## ribC (Riboflavin synthase alpha chain), Pseudomonas aeruginosa [Q9HWX3]

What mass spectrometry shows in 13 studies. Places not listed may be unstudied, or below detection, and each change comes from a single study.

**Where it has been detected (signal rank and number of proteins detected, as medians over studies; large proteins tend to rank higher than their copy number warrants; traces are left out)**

- pellicle biofilm | #290 of 1800 (1 study)
- cultured cells (Pseudomonas aeruginosa with Pseudomonas phage phiKZ) | #710 of 3000 (2 studies, 640 to 780)
- cultured cells | #1200 of 2800 (11 studies, middle half 880 to 1700)
- intracellular in epithelial cells (Pseudomonas aeruginosa with Homo sapiens) | #2100 of 4200 (1 study)

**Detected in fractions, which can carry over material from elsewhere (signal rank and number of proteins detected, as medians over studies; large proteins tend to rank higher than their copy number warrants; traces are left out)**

- cultured cells, extracellular vesicles | #410 of 1800 (1 study)

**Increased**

- nutrient-replete growth vs 48 h nitrogen starvation, in Pseudomonas aeruginosa UCBPP-PA14 cells in MOPS minimal medium: 2.6× (n=4)

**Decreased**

- carbenicillin (4 h) vs untreated 4 h control, in Pseudomonas aeruginosa clinical isolate LESB58 grown in cation-adjusted Mueller-Hinton broth: 1.9× (n=4)